Cactin (TGGT1_244380), Toxoplasma gondii

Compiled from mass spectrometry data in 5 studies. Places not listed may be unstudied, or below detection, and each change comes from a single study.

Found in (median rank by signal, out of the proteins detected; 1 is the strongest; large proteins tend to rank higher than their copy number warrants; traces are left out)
* tachyzoites [#1400 of 4800 (2 studies, 1300 to 1500)]
* cultured cells [#1800 of 2600 (1 study)]

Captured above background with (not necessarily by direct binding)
* streptavidin pull-downs from extracellular Toxoplasma gondii RH tachyzoites after biotin labelling | CRMPB-TurboID biotinylation vs untagged control | quantified only in CRMPB-TurboID (n=2)
* streptavidin pull-downs of biotinylated proteins from Toxoplasma gondii RH tachyzoites | TgTEP-TurboID vs wild type, 30 min biotin | quantified only in TgTEP-TurboID 30 min (n=3)